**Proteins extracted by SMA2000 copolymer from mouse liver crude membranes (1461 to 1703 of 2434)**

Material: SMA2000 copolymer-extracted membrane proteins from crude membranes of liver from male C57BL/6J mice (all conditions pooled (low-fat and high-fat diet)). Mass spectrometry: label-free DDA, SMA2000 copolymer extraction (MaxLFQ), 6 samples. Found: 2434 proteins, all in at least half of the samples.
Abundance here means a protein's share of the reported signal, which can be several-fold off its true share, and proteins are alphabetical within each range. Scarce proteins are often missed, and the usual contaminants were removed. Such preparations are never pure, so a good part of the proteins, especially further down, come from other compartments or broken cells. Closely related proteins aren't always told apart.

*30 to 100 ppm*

Abcb6
Abcb8
Abhd12
Abhd3
Abhd6
Acot4
Actc1
Actn2
Actr1a
Agk
Ahcyl2
Ahsg
Ak4
Anp32a
Apob
Armc1
Atp6v1e1
Auh
Aup1
Bbox1
Bcs1l
Bst2
C4b
Casq1
Cavin1
Cbx3
Ccdc124
Ccdc51
Cd302
Cd38
Cds2
Cfl1
Chp1
Cisd3
Clpb
Clpx
Clu
Clybl
Col6a1
Col6a2
Cope
Cops2
Cox15
Cox20
Crip2
Cstb
Ctnnb1
Cyfip1
Cyp2b9
Cyp2u1
Cyp39a1
Dcaf11
Dcxr
Ddah1
Ddi2
Ddrgk1
Denr
Dgat1
Dnajc19
Dpysl2
Dstn
Dtd2
Echdc1
Eefsec
Eif1ax
Eif2a
Eif3k
Emc3
Emc4
Epb41
Erap1
Ermp1
Erp29
Fam136a
Fam210a
Fcgr2
Fkbp4
Fn1
G3bp2
Gamt
Gar1
Gba1
Gfer
Ghitm
Glyctk
Gna13
Gpt2
Gstt3
Gyg1
H2-Q10
Hibch
Hmox2
Hnrnpul2
Htatip2
Hyal2
Ido2
Igkc
Igtp
Ilf2
Kpnb1
Kyat1
Lars1
Lasp1
Lclat1
Lgmn
Lima1
Lmnb1
Lmnb2
Lpgat1
Lrpap1
Lrrc47
Lss
Lyn
Man1a1
Mapk1
Mars1
Mbl1
Mbl2
Mboat7
Mcat
Mcee
Mecr
Metap2
Mix23
Mlycd
Mmgt1
Mocs1
Mov10
Mrpl11
Mrpl14
Mrpl19
Mrpl20
Mrpl24
Mrpl3
Mrpl40
Mrpl41
Mrpl47
Mrpl48
Mrpl55
Mrps10
Mrps2
Mrps24
Mrps7
Msmo1
Mtch1
Myh2
Myl1
Myo1b
Myo1c
Napg
Nars1
Nat2
Nat8f5
Ncstn
Ndufaf2
Nmi
Npepl1
Nptn
Nudt12
Ola1
Osbpl8
Oxa1l
Pacsin3
Parl
Pcbd1
Pdhx
Pgd
Picalm
Pnpo
Poldip2
Ppa2
Ppif
Ppp1ca
Prpsap2
Psmb9
Psmd9
Ptbp3
Pycr3
Pygb
Qars1
Rab9a
Raly
Rbm8a
Rbp4
Reep5
Rhot2
Romo1
Rras2
S100a9
Sar1a
Sbds
Scamp3
Sec23b
Selenof
Septin7
Serpina1b
Serpinc1
Shpk
Skp1
Slc25a16
Slc25a23
Slc33a1
Slc35d1
Slc38a4
Slc39a7
Slirp
Snrnp70
Snrpg
Snx5
Snx6
Spryd7
Sqle
Sqor
Srp54
Srp68
Srsf1
Srsf7
Ssr2
Stim1
Strap
Stx12
Stx4
Sub1
Sypl1
Taldo1
Timm22
Timm8a1
Timm9
Tlcd4
Tm9sf2
Tmem126b
Tmpo
Tnni2
Tpm3
Tspan31
Tspan9
Twf1
U2af1
Ufd1
Uqcc3
Usp9x
Vamp8
Zc3h15